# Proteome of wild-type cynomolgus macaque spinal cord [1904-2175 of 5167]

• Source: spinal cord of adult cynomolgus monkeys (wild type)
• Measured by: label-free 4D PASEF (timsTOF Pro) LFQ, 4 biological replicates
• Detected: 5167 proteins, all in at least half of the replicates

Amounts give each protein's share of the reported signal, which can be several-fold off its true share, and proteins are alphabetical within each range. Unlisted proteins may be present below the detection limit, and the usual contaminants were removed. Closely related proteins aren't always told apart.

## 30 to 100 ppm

| symbol | protein name |
| --- | --- |
| A0A2K5U284 | LIM and senescent cell antigen-like-containing domain protein |
| A0A2K5WAU8 | Rho-related GTP-binding protein RhoC |
| AAMDC | Adipogenesis associated Mth938 domain containing |
| ARHGEF2 | Rho guanine nucleotide exchange factor 2 |
| ASAH1 | N-acylsphingosine amidohydrolase 1 |
| CDIPT | CDP-diacylglycerol--inositol 3-phosphatidyltransferase |
| CERS1 | Ceramide synthase 1 |
| CLIP2 | CAP-Gly domain containing linker protein 2 |
| CPNE2 | Copine 2 |
| DDX19B | DEAD-box helicase 19A |
| DENR | Density-regulated protein |
| EGM_02420 | Bcl-2-like protein 13 |
| EGM_05447 | Vacuolar protein sorting-associated protein 51 homolog |
| EGM_05674 | Prothrombin |
| EGM_06648 | Proteasome subunit beta |
| EGM_07947 | Vacuolar protein-sorting-associated protein 25 |
| EGM_09953 | EF-hand domain-containing protein |
| EGM_10241 | UBC core domain-containing protein |
| EGM_10320 | Leukocyte surface antigen CD47 |
| EGM_10470 | Sodium-and chloride-dependent GABA transporter 3 |
| EGM_10632 | Mesencephalic astrocyte derived neurotrophic factor |
| EGM_10905 | Translocation protein SEC62 |
| EGM_11445 | 195 kDa cornified envelope protein |
| EGM_13439 | RNA helicase |
| EGM_16297 | Vacuolar protein sorting-associated protein 33B |
| EGM_16678 | Mitochondrial import inner membrane translocase subunit |
| EGM_16746 | Eukaryotic translation initiation factor 2 subunit 1 |
| EGM_19122 | Membrane-associated progesterone receptor component 1 |
| EGM_19146 | Malignant T cell-amplified sequence 1 |
| EGM_20043 | non-specific serine/threonine protein kinase |
| EIF3D | Eukaryotic translation initiation factor 3 subunit D |
| EIF3I | Eukaryotic translation initiation factor 3 subunit I |
| ERP44 | Endoplasmic reticulum protein 44 |
| GRPEL1 | GrpE protein homolog |
| HDGF | Heparin binding growth factor |
| HHATL | Hedgehog acyltransferase like |
| ITIH4 | Inter-alpha-trypsin inhibitor heavy chain 4 |
| LRIG1 | Leucine rich repeats and immunoglobulin like domains 1 |
| PACS1 | Phosphofurin acidic cluster sorting protein 1 |
| PDPK1 | 3-phosphoinositide-dependent protein kinase 1 |
| PMM2 | Phosphomannomutase 2 |
| PRPF19 | Pre-mRNA-processing factor 19 |
| PSPC1 | Paraspeckle component 1 |
| Q4R7B8 | Testis cDNA, clone: QtsA-15653, similar to human tumor protein D52-like 2 (TPD52L2), transcript variant6 |
| SCFD1 | Sec1 family domain containing 1 |
| SNX4 | Sorting nexin 4 |
| SYNJ2BP | Synaptojanin 2 binding protein |
| TFG | Macaca fascicularis brain cDNA clone: QorA-12220, similar to human TRK-fused gene (TFG), mRNA, RefSeq: NM_006070.3 |
| TOPORS | NADH dehydrogenase [ubiquinone] 1 beta subcomplex subunit 6 |
| UBE2D3 | Ubiquitin-conjugating enzyme E2 D3 |

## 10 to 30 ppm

| gene | name |
| --- | --- |
| A0A2K5TVR3 | FAM21/CAPZIP domain-containing protein |
| A0A2K5V1X9 | Macaca fascicularis brain cDNA clone: QbsB-10242, similar to human src homology 3 domain-containing protein HIP-55(HIP-55), mRNA, RefSeq: NM_014063.4 |
| A0A2K5W5I2 | Brain cDNA, clone: QnpA-11816, similar to human eukaryotic translation initiation factor 2, subunit 2beta, 38kDa (EIF2S2) |
| A0A2K5W7S8 | Casein kinase substrate phosphoprotein PP28 domain-containing protein |
| A0A2K5WIR6 | Sulfotransferase |
| A0A2K5X5D7 | Macaca fascicularis brain cDNA clone: QbsB-10684, similar to human GABA(A) receptor-associated protein like 1 (GABARAPL1), mRNA, RefSeq: NM_031412.1 |
| A0A7N9D1I1 | Histamine N-methyltransferase |
| A0A7N9IEN1 | Tr-type G domain-containing protein |
| A1BG | Alpha-1-B glycoprotein |
| AASDHPPT | L-aminoadipate-semialdehyde dehydrogenase-phosphopantetheinyl transferase |
| ABCA8 | ATP binding cassette subfamily A member 8 |
| ACSS1 | Acetyl-coenzyme A synthetase |
| ADSS1 | Adenylosuccinate synthetase isozyme 1 |
| AIP | peptidylprolyl isomerase |
| ANXA6 | Annexin |
| AP2A1 | AP-2 complex subunit alpha |
| ARF5 | ADP-ribosylation factor |
| ARFGEF3 | ARFGEF family member 3 |
| ARMC1 | Armadillo repeat-containing protein 1 |
| ARMC10 | Armadillo repeat containing 10 |
| ASL | Argininosuccinate lyase |
| BCAT1 | Branched-chain-amino-acid aminotransferase |
| BCS1L | Mitochondrial chaperone BCS1 |
| C2CD2L | C2CD2 like |
| CAD | CAD protein |
| CCDC22 | Coiled-coil domain-containing protein 22 |
| CHD4 | DNA helicase |
| CLIP1 | CAP-Gly domain containing linker protein 1 |
| CLUH | Clustered mitochondria protein homolog |
| COL11A2 | Vacuolar protein sorting-associated protein 52 homolog |
| COMMD9 | COMM domain containing 9 |
| DDOST | Dolichyl-diphosphooligosaccharide--protein glycosyltransferase 48 kDa subunit |
| DMXL1 | Dmx like 1 |
| DNAJA4 | DnaJ heat shock protein family (Hsp40) member A4 |
| EGM_00421 | SMB domain-containing protein |
| EGM_00474 | Poly(ADP-ribose) glycohydrolase ARH3 |
| EGM_01267 | Peroxisomal biogenesis factor 19 |
| EGM_02120 | Uncharacterized protein |
| EGM_02358 | Putative hydrolase RBBP9 |
| EGM_02769 | Tubulin--tyrosine ligase-like protein 12 |
| EGM_02838 | Serine/threonine-protein phosphatase 6 regulatory subunit 2 |
| EGM_03321 | Phosphodiesterase |
| EGM_03639 | Cell division protein kinase 17 |
| EGM_03662 | ADP-ribosylation factor-like protein 1 |
| EGM_03752 | Vacuolar protein sorting-associated protein 29 |
| EGM_03835 | Short-chain specific acyl-CoA dehydrogenase, mitochondrial |
| EGM_04274 | EF-hand domain-containing protein |
| EGM_04715 | Protein FAM98A |
| EGM_04819 | polyribonucleotide nucleotidyltransferase |
| EGM_05263 | Platelet-endothelial tetraspan antigen 3 |
| EGM_05483 | LRAT domain-containing protein |
| EGM_05493 | Scaffold-attachment factor A2 |
| EGM_05781 | Growth arrest-specific protein 2 |
| EGM_06443 | Isobutyryl-CoA dehydrogenase, mitochondrial |
| EGM_06622 | LRRC8 pannexin-like TM region domain-containing protein |
| EGM_06624 | Rab-GAP TBC domain-containing protein |
| EGM_06896 | Ciliary neurotrophic factor receptor subunit alpha |
| EGM_07103 | Vacuolar protein sorting-associated protein 13A |
| EGM_07296 | phosphopyruvate hydratase |
| EGM_08275 | Mitochondrial dicarboxylate carrier |
| EGM_08435 | VWFA domain-containing protein |
| EGM_08582 | Chondrocyte-derived ezrin-like protein |
| EGM_08902 | ER-Golgi intermediate compartment 53 kDa protein |
| EGM_08921 | 3-dehydrosphinganine reductase |
| EGM_09058 | Thimet oligopeptidase |
| EGM_09319 | Karyopherin beta-2b |
| EGM_09444 | Large ribosomal subunit protein eL20 |
| EGM_09760 | B30.2/SPRY domain-containing protein |
| EGM_10339 | Ubiquitin-like-conjugating enzyme ATG3 |
| EGM_10620 | AB hydrolase-1 domain-containing protein |
| EGM_10790 | non-specific serine/threonine protein kinase |
| EGM_11086 | Signal recognition particle receptor subunit beta |
| EGM_11233 | Protein phosphatase inhibitor 2 |
| EGM_11430 | Tumorous imaginal discs protein Tid56-like protein |
| EGM_11901 | 26S proteasome regulatory subunit RPN8 |
| EGM_11989 | Glycine cleavage system H protein |
| EGM_12129 | 1-acyl-sn-glycerol-3-phosphate acyltransferase gamma |
| EGM_12352 | Aminoacyl tRNA synthase complex-interacting multifunctional protein 2 |
| EGM_12646 | Glycine--tRNA ligase |
| EGM_12946 | Exportin-1/Importin-beta-like domain-containing protein |
| EGM_13773 | CD109 antigen |
| EGM_14316 | LIM zinc-binding domain-containing protein |
| EGM_14769 | guanylate cyclase |
| EGM_15078 | Ras-related protein Rab-3 |
| EGM_15189 | Metaxin |
| EGM_15682 | Complexin-2 |
| EGM_15897 | Synaptosomal-associated protein |
| EGM_15907 | E3 ubiquitin-protein ligase |
| EGM_16141 | Tyrosine-protein kinase |
| EGM_16208 | Fumarylacetoacetase |
| EGM_16382 | Ras-related protein Rab-2B |
| EGM_16923 | Glutaredoxin domain-containing protein |
| EGM_17336 | Proenkephalin-A |
| EGM_18114 | KIF-binding protein |
| EGM_18405 | Sideroflexin-4 |
| EGM_18711 | Protein XRP2 |
| EGM_19002 | Heterogeneous nuclear ribonucleoprotein H2 |
| EGM_19112 | WD repeat-containing protein 44 |
| EGM_19330 | Translocon-associated protein subunit delta |
| EGM_20285 | CSD domain-containing protein |
| EGM_20765 | Sodium/hydrogen exchanger |
| EGM_20833 | Leucine-rich repeat and WD repeat-containing protein KIAA1239 |
| EGM_20966 | Upf1 domain-containing protein |
| EIF2A | Eukaryotic translation initiation factor 2A |
| EIF2B3 | Translation initiation factor eIF2B subunit gamma |
| EIF3H | Eukaryotic translation initiation factor 3 subunit H |
| EPN2 | Epsin 2 |
| ERC2 | ELKS/RAB6-interacting/CAST family member 2 |
| ESYT2 | Extended synaptotagmin 2 |
| EVL | Enah/Vasp-like |
| EWSR1 | EWS RNA binding protein 1 |
| FAM98B | Family with sequence similarity 98 member B |
| FBXL20 | F-box and leucine-rich repeat protein 20 |
| G3BP2 | G3BP stress granule assembly factor 2 |
| G7PW71 | Serpin domain-containing protein |
| GALM | Aldose 1-epimerase |
| GBF1 | Golgi brefeldin A resistant guanine nucleotide exchange factor 1 |
| GFPT1 | glutamine--fructose-6-phosphate transaminase (isomerizing) |
| GMDS | GDP-mannose 4,6-dehydratase |
| GMPS | GMP synthase (glutamine-hydrolyzing) |
| GPT2 | alanine transaminase |
| GUK1 | guanylate kinase |
| I7GH67 | Macaca fascicularis brain cDNA clone: QmoA-10878, similar to human neurofilament, light polypeptide 68kDa (NEFL), mRNA, RefSeq: NM_006158.1 |
| I7GJP4 | Macaca fascicularis brain cDNA clone: QmoA-10214, similar to human nucleosome assembly protein 1-like 5 (NAP1L5), mRNA, RefSeq: NM_153757.1 |
| I7GPK0 | phosphoserine phosphatase |
| ILVBL | 2-hydroxyacyl-CoA lyase 2 |
| IPO9 | Importin 9 |
| ITGAV | Integrin subunit alpha V |
| JAM2 | Junctional adhesion molecule 2 |
| KIAA0513 | KIAA0513 |
| KLK5 | Kallikrein related peptidase 5 |
| LACTB2 | Endoribonuclease LACTB2 |
| LARS1 | leucine--tRNA ligase |
| LRRFIP2 | LRR binding FLII interacting protein 2 |
| LZTFL1 | Leucine zipper transcription factor-like protein 1 |
| MAP4K4 | Mitogen-activated protein kinase kinase kinase kinase 4 |
| MARCKSL1 | MARCKS like 1 |
| MARK1 | non-specific serine/threonine protein kinase |
| MARK2 | non-specific serine/threonine protein kinase |
| MARS1 | Methionine--tRNA ligase, cytoplasmic |
| METTL7B | Methyltransferase like 7B |
| MRE11 | Double-strand break repair protein |
| MT1E | Metallothionein |
| MT3 | Metallothionein-3 |
| MTCH1 | Mitochondrial carrier 1 |
| MTOR | Serine/threonine-protein kinase mTOR |
| MYEF2 | Myelin expression factor 2 |
| NAA15 | N-alpha-acetyltransferase 15, NatA auxiliary subunit |
| NDUFB7 | NADH dehydrogenase [ubiquinone] 1 beta subcomplex subunit 7 |
| NOP56 | Nucleolar protein 56 |
| NPC2 | NPC intracellular cholesterol transporter 2 |
| NPTXR | Neuronal pentraxin receptor |
| NTMT1 | N-terminal Xaa-Pro-Lys N-methyltransferase 1 |
| NUDCD2 | NudC domain containing 2 |
| OPALIN | Opalin |
| OSBPL6 | Oxysterol-binding protein |
| OSBPL7 | Oxysterol-binding protein |
| P2RX7 | P2X purinoceptor |
| PAIP1 | Poly(A) binding protein interacting protein 1 |
| PDLIM5 | PDZ and LIM domain 5 |
| PELO | Protein pelota homolog |
| PFDN2 | Prefoldin subunit 2 |
| PITPNM1 | Phosphatidylinositol transfer protein membrane associated 1 |
| PLCB3 | 1-phosphatidylinositol 4,5-bisphosphate phosphodiesterase |
| PLPP3 | Phospholipid phosphatase 3 |
| PPFIA2 | PTPRF interacting protein alpha 2 |
| PPM1B | protein-serine/threonine phosphatase |
| PPM1E | Protein phosphatase, Mg2+/Mn2+ dependent 1E |
| PPM1H | Protein phosphatase, Mg2+/Mn2+ dependent 1H |
| PPP1CB | Serine/threonine-protein phosphatase |
| PPP6C | Serine/threonine-protein phosphatase |
| PRPF8 | Pre-mRNA processing factor 8 |
| PSMF1 | Proteasome inhibitor PI31 subunit |
| PTGR3 | Prostaglandin reductase 3 |
| PUF60 | Poly(U)-binding-splicing factor PUF60 |
| RAB8A | Ras-related protein Rab-8A |
| RAP1GAP2 | RAP1 GTPase activating protein 2 |
| RAP2B | Ras-related protein Rap-2 |
| RBM14 | RNA binding motif protein 14 |
| RBMX | RNA-binding motif protein, X chromosome |
| RCN1 | Reticulocalbin 1 |
| RPL15 | Large ribosomal subunit protein eL15 |
| RPL27 | Large ribosomal subunit protein eL27 |
| RPL36A | Ribosomal protein L36a |
| RPS26 | Small ribosomal subunit protein eS26 |
| RPS6KA1 | non-specific serine/threonine protein kinase |
| RYR2 | Ryanodine receptor 2 |
| SARS2 | serine--tRNA ligase |
| SDHC | Succinate dehydrogenase cytochrome b560 subunit, mitochondrial |
| SDSL | L-serine ammonia-lyase |
| SEC61B | Protein transport protein Sec61 subunit beta |
| SF3A1 | Splicing factor 3a subunit 1 |
| SH3GLB1 | Endophilin-B1 |
| SLC8A1 | Sodium/calcium exchanger 1 |
| SLC9A3R2 | SLC9A3 regulator 2 |
| SLIRP | SRA stem-loop interacting RNA binding protein |
| SLK | non-specific serine/threonine protein kinase |
| SNAPIN | SNARE-associated protein Snapin |
| SNU13 | NHP2-like protein 1 |
| SPR | Sepiapterin reductase |
| SPTLC1 | Serine palmitoyltransferase long chain base subunit 1 |
| SRP14 | Signal recognition particle 14 kDa protein |
| SYMPK | Symplekin scaffold protein |
| SYNGAP1 | Synaptic Ras GTPase activating protein 1 |
| TAOK1 | TAO kinase 1 |
| TBCE | Tubulin-specific chaperone E |
| THEM6 | Thioesterase superfamily member 6 |
| TSFM | Elongation factor Ts, mitochondrial |
| TTC9 | Tetratricopeptide repeat domain 9 |
| TTC9C | Tetratricopeptide repeat protein 9C |
| TTYH1 | Protein tweety homolog 1 |
| UBE2Q1 | Ubiquitin conjugating enzyme E2 Q1 |
| UBE3C | HECT-type E3 ubiquitin transferase |
| UBFD1 | Ubiquitin family domain containing 1 |
| VPS18 | Vacuolar protein sorting-associated protein 18 homolog |
| VPS28 | Vacuolar protein sorting-associated protein 28 homolog |
| VPS45 | Vacuolar protein sorting 45 homolog |
| VPS50 | VPS50 subunit of EARP/GARPII complex |
| WDFY1 | WD repeat and FYVE domain containing 1 |
| WDR48 | WD repeat-containing protein 48 |
| WIPF3 | WAS/WASL interacting protein family member 3 |
| ZDHHC20 | Palmitoyltransferase |